# Metabolites in human RCH-AcV B-cell acute lymphoblastic leukemia cells in standard medium

RCH-AcV is a human B-cell precursor acute lymphoblastic leukemia cell line. Here the cells were kept for 24 hours in ordinary serum-supplemented culture medium that no other cells had conditioned, then washed and extracted with acetonitrile–water. Polar metabolites and phospholipids were measured by hydrophilic-interaction LC-MS in positive ion mode.

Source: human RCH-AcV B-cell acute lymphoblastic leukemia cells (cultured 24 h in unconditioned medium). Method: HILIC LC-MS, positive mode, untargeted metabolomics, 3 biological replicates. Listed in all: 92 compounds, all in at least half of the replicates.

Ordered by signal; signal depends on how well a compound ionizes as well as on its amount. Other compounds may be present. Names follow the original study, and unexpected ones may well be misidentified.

Glutamic acid
Creatine
Glutathione
Proline
Taurine
Leucine
Phosphocholine
Adenosine
Isoleucine
Glutamine
PC 34:1
Nicotinamide
Arginine
Phenylalanine
CAR 2:0
Aspartic acid
Valine or Norvaline
Tyrosine
PC 36:2
Sarcosine
Choline
PC 36:4
Threonine or Homoserine or Allothreonine
PC 32:1
Methionine
Asparagine
Serine
PC 34:2
Hydroxyproline
SM 34:1;O2
Histidine
PC 32:0
Betaine or 5-Aminopentanoic acid
Alanine
Pantothenic acid
Glycine
Pyroglutamic acid or Oxoproline
PC 30:0
Tryptophan
Cystathionine
PC 36:3
NAD+
Creatinine
PC O-34:1
PC 33:1
Aminoisobutyric acid
PC 38:6
Lysine
PC O-38:5
PC O-32:1
Phosphocreatine
Putrescine
Acetylcholine
Guanosine
Cysteine
N-Acetylaspartic acid
Ornithine
Adenine
Glutathione disulfide
Guanine
N-Acetylserine
S-Adenosylmethionine
N-Methylalanine
Inosine
1-Methylhistidine
LPC 18:0
AMP
N-Acetylornithine
Ophthalmic acid
Pipecolic acid
Cystine
Asymmetric dimethylarginine or Symmetric dimethylarginine
Biotin
Xanthine
Methionine sulfoxide
3-Methylhistidine
S-Adenosylhomocysteine
CDP-Ethanolamine
Serotonin
N-Acetylalanine
Allantoin
CDP-Choline
Hippuric acid
Homocysteine
Citrulline
5'-Deoxyadenosine
N6,N6,N6-Trimethyllysine
Carnosine
Kynurenine
Porphobilinogen
Xanthosine
N-Acetylhexosamine

Free amino acids and phosphatidylcholine species fill much of the upper ranks, and phosphocholine is also prominent.